# Atp5a1 ATP synthase subunit alpha, Mus musculus

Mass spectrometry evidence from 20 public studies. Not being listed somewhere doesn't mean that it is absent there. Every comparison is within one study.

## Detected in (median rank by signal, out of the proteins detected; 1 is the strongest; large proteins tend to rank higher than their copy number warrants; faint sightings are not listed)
- intestinal crypts; #7 of 4100 (1 study)
- MH22a cells; #25 of 6300 (1 study)
- quadriceps muscle; #46 of 4000 (1 study)
- mast cells; #63 of 6600 (1 study)
- plantaris muscle; #18 of 300 (1 study)
- IMG microglial cells; #130 of 8100 (1 study)
- pancreatic cancer cells; #130 of 7100 (1 study)
- Hepa 1-6 cells; #210 of 4500 (1 study)
- cardiomyocytes; #370 of 3200 (2 studies, 340 to 400)
- oocytes; #1600 of 3700 (2 studies, 83 to 3200)
- stomach; #2300 of 7700 (1 study)
- olfactory bulb; #2000 of 3600 (1 study)
- testis; #3000 of 7500 (2 studies, 71 to 5900)

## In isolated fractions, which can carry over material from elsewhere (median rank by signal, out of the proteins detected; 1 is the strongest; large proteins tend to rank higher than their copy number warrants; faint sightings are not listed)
- striatum, synaptosomes; #330 of 7800 (1 study)

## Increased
- ultrapure mitochondria isolated from liver of adult male C57BL/6N mice on a chow diet; IMT vs vehicle, both on a chow diet: 1.9x (n=3)

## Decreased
- liver of LAP-tTA/tetO-MYC mice; MYC-driven hepatocellular carcinoma (MYC on) vs normal liver (MYC off): 2.8x (n=9)
- peptidisc membrane protein library from liver of mice; high-fat diet with ethanol in drinking water vs untreated: 1.8x (n=3)

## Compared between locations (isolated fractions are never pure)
- Mus musculus membranes; lung vs liver: 8.3x lower (n=3)